Title: Sus scrofa ATP synthase, H+ transporting, mitochondrial F1 complex, alpha subunit 1, cardiac muscle (ATP5A1), nuclear gene encoding mitochondrial protein, mRNA. (ATP5A1) in Sus scrofa

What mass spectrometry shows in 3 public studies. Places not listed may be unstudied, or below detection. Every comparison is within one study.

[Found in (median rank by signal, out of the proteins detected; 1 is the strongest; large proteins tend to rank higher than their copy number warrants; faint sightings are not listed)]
  left atrium: no. 4 of 5200 (1 study)
  left ventricle: no. 5 of 5000 (1 study)
  right atrium: no. 7 of 5200 (1 study)
  right ventricle: no. 7 of 5000 (1 study)
  peripheral blood mononuclear cells: no. 21 of 2800 (1 study)
  bladder urothelium: no. 9 of 490 (1 study)